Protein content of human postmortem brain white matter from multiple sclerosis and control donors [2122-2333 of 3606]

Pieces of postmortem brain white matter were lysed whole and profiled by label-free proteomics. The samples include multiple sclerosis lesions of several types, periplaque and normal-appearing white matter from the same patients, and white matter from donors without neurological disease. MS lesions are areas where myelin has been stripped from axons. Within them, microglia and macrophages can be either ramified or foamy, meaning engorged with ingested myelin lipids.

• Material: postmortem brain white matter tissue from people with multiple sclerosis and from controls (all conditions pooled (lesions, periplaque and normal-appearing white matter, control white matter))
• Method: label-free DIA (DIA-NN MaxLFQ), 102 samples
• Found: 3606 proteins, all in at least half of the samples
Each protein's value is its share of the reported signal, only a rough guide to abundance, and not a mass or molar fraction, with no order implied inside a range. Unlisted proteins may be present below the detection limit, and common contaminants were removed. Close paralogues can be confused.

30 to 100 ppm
gene	description
ABHD16A	Phosphatidylserine lipase ABHD16A
ACACA	Acetyl-CoA carboxylase 1
ACBD5	Acyl-CoA-binding domain-containing protein 5
AGPAT5	1-acyl-sn-glycerol-3-phosphate acyltransferase epsilon
ASPSCR1	Tether containing UBX domain for GLUT4
ATP2B3	Plasma membrane calcium-transporting ATPase 3
BRSK1	Serine/threonine-protein kinase BRSK1
CARHSP1	Calcium-regulated heat-stable protein 1
CBR4	3-oxoacyl-[acyl-carrier-protein] reductase
CD109	CD109 antigen
CELF2	CUGBP Elav-like family member 2
CHORDC1	Cysteine and histidine-rich domain-containing protein 1
COL12A1	Collagen alpha-1(XII) chain
CSNK2A2	Casein kinase II subunit alpha'
DCTD	Deoxycytidylate deaminase
DHX15	ATP-dependent RNA helicase DHX15
DIRAS2	GTP-binding protein Di-Ras2
DNAJB4	DnaJ homolog subfamily B member 4
DOCK5	Dedicator of cytokinesis protein 5
EIF2S2	Eukaryotic translation initiation factor 2 subunit 2
EMD	Emerin
EML1	Echinoderm microtubule-associated protein-like 1
EPN1	Epsin-1
ERBIN	Erbin
FGF2	Fibroblast growth factor 2
GCLM	Glutamate--cysteine ligase regulatory subunit
GPC1	Glypican-1
HACD3	Very-long-chain (3R)-3-hydroxyacyl-CoA dehydratase 3
HOPX	Homeodomain-only protein
IMPACT	Protein IMPACT
IQGAP1	Ras GTPase-activating-like protein IQGAP1
ITGAV	Integrin alpha-V
ITSN1	Intersectin-1
KIF5A	Kinesin heavy chain isoform 5A
KLC4	Kinesin light chain 4
L2HGDH	L-2-hydroxyglutarate dehydrogenase, mitochondrial
LIMCH1	LIM and calponin homology domains-containing protein 1
LRRC59	Leucine-rich repeat-containing protein 59
LZTFL1	Leucine zipper transcription factor-like protein 1
MAP7D1	MAP7 domain-containing protein 1
MBLAC2	Acyl-coenzyme A thioesterase MBLAC2
MOCS2	Molybdopterin synthase sulfur carrier subunit
MRI1	Methylthioribose-1-phosphate isomerase
MSI2	RNA-binding protein Musashi homolog 2
NECAB1	N-terminal EF-hand calcium-binding protein 1
NECTIN1	Nectin-1
NUDCD3	NudC domain-containing protein 3
P2RY12	P2Y purinoceptor 12
PDE1B	Dual specificity calcium/calmodulin-dependent 3',5'-cyclic nucleotide phosphodiesterase 1B
PDZD11	PDZ domain-containing protein 11
PITPNC1	Cytoplasmic phosphatidylinositol transfer protein 1
PPIL3	Peptidyl-prolyl cis-trans isomerase-like 3
PPM1E	Protein phosphatase 1E
PRKAA1	5'-AMP-activated protein kinase catalytic subunit alpha-1
PTER	N-acetyltaurine hydrolase
RAB3GAP1	Rab3 GTPase-activating protein catalytic subunit
RANBP6	Ran-binding protein 6
RIMS3	Regulating synaptic membrane exocytosis protein 3
RP2	Protein XRP2
RPL32	Large ribosomal subunit protein eL32
RTKN	Rhotekin
SLC25A18	Mitochondrial glutamate carrier 2
SPTBN4	Spectrin beta chain, non-erythrocytic 4
TFAM	Transcription factor A, mitochondrial
TMEM256	Transmembrane protein 256
TRIM47	E3 ubiquitin-protein ligase TRIM47
TXNDC12	Thioredoxin domain-containing protein 12
UFSP2	Ufm1-specific protease 2
UNC119B	Protein unc-119 homolog B
UNC13A	Protein unc-13 homolog A
VPS33A	Vacuolar protein sorting-associated protein 33A
WASL	Actin nucleation-promoting factor WASL
ZNRD2	Protein ZNRD2

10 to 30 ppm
gene	protein name
ABHD6	Monoacylglycerol lipase ABHD6
ACSL1	Long-chain-fatty-acid--CoA ligase 1
ACSS1	Acetyl-coenzyme A synthetase 2-like, mitochondrial
ALDH16A1	Aldehyde dehydrogenase family 16 member A1
AMDHD2	N-acetylglucosamine-6-phosphate deacetylase
ANO6	Anoctamin-6
ARHGAP5	Rho GTPase-activating protein 5
ATG9A	Autophagy-related protein 9A
BAG5	BAG family molecular chaperone regulator 5
BZW1	eIF5-mimic protein 2
CAB39L	Calcium-binding protein 39-like
CAD	Multifunctional protein CAD
CAVIN1	Caveolae-associated protein 1
CC2D1A	Coiled-coil and C2 domain-containing protein 1A
CCAR2	Cell cycle and apoptosis regulator protein 2
CD99	CD99 antigen
CETN2	Centrin-2
CHMP2A	Charged multivesicular body protein 2a
CHMP6	Charged multivesicular body protein 6
CLINT1	Clathrin interactor 1
CMAS	N-acylneuraminate cytidylyltransferase
CNOT1	CCR4-NOT transcription complex subunit 1
CPNE1	Copine-1
CRBN	Protein cereblon
CTPS1	CTP synthase 1
CTSL	Procathepsin L
CYTH1	Cytohesin-1
DCTN6	Dynactin subunit 6
DIABLO	Diablo IAP-binding mitochondrial protein
DIRAS1	GTP-binding protein Di-Ras1
DMXL2	DmX-like protein 2
DNAJA3	DnaJ homolog subfamily A member 3, mitochondrial
EDIL3	EGF-like repeat and discoidin I-like domain-containing protein 3
EEA1	Early endosome antigen 1
EIF1AY	Eukaryotic translation initiation factor 1A, Y-chromosomal
EIF3H	Eukaryotic translation initiation factor 3 subunit H
ERP44	Endoplasmic reticulum resident protein 44
FAF2	FAS-associated factor 2
FCER1G	High affinity immunoglobulin epsilon receptor subunit gamma
FKBP1B	Peptidyl-prolyl cis-trans isomerase FKBP1B
FTL	Ferritin light chain
GSDME	Gasdermin-E
H1-5	Histone H1.5
HCN2	Potassium/sodium hyperpolarization-activated cyclic nucleotide-gated channel 2
HMGB2	High mobility group protein B2
HNRNPAB	Heterogeneous nuclear ribonucleoprotein A/B
HNRNPUL1	Heterogeneous nuclear ribonucleoprotein U-like protein 1
INPP4A	Inositol polyphosphate-4-phosphatase type I A
IPO9	Importin-9
KIFBP	KIF-binding protein
LAMA5	Laminin subunit alpha-5
LAMTOR3	Ragulator complex protein LAMTOR3
LEMD2	LEM domain-containing protein 2
LGALS8	Galectin-8
LTF	Lactotransferrin
LUZP1	Leucine zipper protein 1
MAP7	Ensconsin
MAP7D2	MAP7 domain-containing protein 2
MCCC1	Methylcrotonoyl-CoA carboxylase subunit alpha, mitochondrial
MCRIP1	Mapk-regulated corepressor-interacting protein 1
MFF	Mitochondrial fission factor
MLF2	Myeloid leukemia factor 2
MPZ	Myelin protein P0
MTM1	Myotubularin
MYO6	Unconventional myosin-VI
NAPRT	Nicotinate phosphoribosyltransferase
NBEA	Neurobeachin
NCK2	Cytoplasmic protein NCK2
NCKAP1L	Nck-associated protein 1-like
NDUFB3	NADH dehydrogenase [ubiquinone] 1 beta subcomplex subunit 3
NDUFS4	NADH dehydrogenase [ubiquinone] iron-sulfur protein 4, mitochondrial
NTPCR	Cancer-related nucleoside-triphosphatase
OPLAH	5-oxoprolinase
OPTN	Optineurin
OSGEP	tRNA N6-adenosine threonylcarbamoyltransferase
OTUD6B	Deubiquitinase OTUD6B
PACSIN2	Protein kinase C and casein kinase substrate in neurons protein 2
PCK2	Phosphoenolpyruvate carboxykinase [GTP], mitochondrial
PGPEP1	Pyroglutamyl-peptidase 1
PICALM	Phosphatidylinositol-binding clathrin assembly protein
PIK3R1	Phosphatidylinositol 3-kinase regulatory subunit alpha
PLBD2	Putative phospholipase B-like 2
PLCG1	1-phosphatidylinositol 4,5-bisphosphate phosphodiesterase gamma-1
PLEKHA5	Pleckstrin homology domain-containing family A member 5
PPID	Peptidyl-prolyl cis-trans isomerase D
PPP2R5B	Serine/threonine-protein phosphatase 2A 56 kDa regulatory subunit beta isoform
PRMT1	Protein arginine N-methyltransferase 1
PSMD14	26S proteasome non-ATPase regulatory subunit 14
PTGES2	Prostaglandin E synthase 2
PYCR3	Pyrroline-5-carboxylate reductase 3
RAB22A	Ras-related protein Rab-22A
RAB5A	Ras-related protein Rab-5A
RABGGTB	Geranylgeranyl transferase type-2 subunit beta
RASGRF2	Ras-specific guanine nucleotide-releasing factor 2
RCAN1	Calcipressin-1
RELCH	RAB11-binding protein RELCH
RNASE1	Ribonuclease pancreatic
RNF114	E3 ubiquitin-protein ligase RNF114
RNF7	RING-box protein 2
RPA1	Replication protein A 70 kDa DNA-binding subunit
RPS6KA2	Ribosomal protein S6 kinase alpha-2
RPTOR	Regulatory-associated protein of mTOR
RRAS2	Ras-related protein R-Ras2
RYR2	Ryanodine receptor 2
SCAMP3	Secretory carrier-associated membrane protein 3
SCRIB	Protein scribble homolog
SEC61B	Protein transport protein Sec61 subunit beta
SH3GL3	Endophilin-A3
SKIC8	Superkiller complex protein 8
SLC16A1	Monocarboxylate transporter 1
SLC25A24	Mitochondrial adenyl nucleotide antiporter SLC25A24
SLC8A2	Sodium/calcium exchanger 2
SMC1A	Structural maintenance of chromosomes protein 1A
SNRNP200	U5 small nuclear ribonucleoprotein 200 kDa helicase
SNRNP70	U1 small nuclear ribonucleoprotein 70 kDa
SNRPD1	Small nuclear ribonucleoprotein Sm D1
SRGAP3	SLIT-ROBO Rho GTPase-activating protein 3
STRN	Striatin
SULT1A1	Sulfotransferase 1A1
SYNE1	Nesprin-1
SYNGR3	Synaptogyrin-3
SYNJ2BP	Synaptojanin-2-binding protein
TARDBP	TAR DNA-binding protein 43
TATDN1	Deoxyribonuclease TATDN1
THNSL1	Threonine synthase-like 1
TIAL1	Nucleolysin TIAR
TK2	Thymidine kinase 2, mitochondrial
TMED7	Transmembrane emp24 domain-containing protein 7
TMOD3	Tropomodulin-3
TSC22D4	TSC22 domain family protein 4
UBA2	SUMO-activating enzyme subunit 2
UBL3	Ubiquitin-like protein 3
UGT8	2-hydroxyacylsphingosine 1-beta-galactosyltransferase
VASP	Vasodilator-stimulated phosphoprotein
VKORC1L1	Vitamin K epoxide reductase complex subunit 1-like protein 1
WASHC5	WASH complex subunit 5
WDR47	WD repeat-containing protein 47
WDR7	WD repeat-containing protein 7
XPO7	Exportin-7